**PA3415 Dihydrolipoamide acetyltransferase component of pyruvate dehydrogenase complex, Pseudomonas aeruginosa**

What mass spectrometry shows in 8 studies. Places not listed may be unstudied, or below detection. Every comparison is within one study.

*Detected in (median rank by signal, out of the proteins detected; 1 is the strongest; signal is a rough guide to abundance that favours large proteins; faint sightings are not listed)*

• cultured cells — rank 1200 of 3500 (6 studies, 480 to 1800)
• cultured cells (Pseudomonas aeruginosa with Pseudomonas phage phiKZ) — rank 1700 of 3300 (1 study)

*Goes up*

• Pseudomonas aeruginosa clinical isolate LESB58 grown in cation-adjusted Mueller-Hinton broth; hydrogen peroxide (2 h) vs untreated 2 h control: 2-fold (n=4)

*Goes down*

• Pseudomonas aeruginosa cultured in LB medium to early stationary phase; oxaborole-resistant mutant 7 vs wild type: 1.6-fold (n=4)
• Pseudomonas aeruginosa cultured in LB medium to early stationary phase; oxaborole-resistant mutant 10 vs wild type: 1.8-fold (n=4)
• Pseudomonas aeruginosa cultured in LB medium to early stationary phase; oxaborole-resistant mutant 11 vs wild type: 1.6-fold (n=4)

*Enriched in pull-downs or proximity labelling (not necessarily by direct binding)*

• probe-labelled, biotin-enriched proteins from Pseudomonas aeruginosa PAO1 cells; heme probe IW39 vs DMSO, cells grown in LB medium: 3.3-fold (n=4)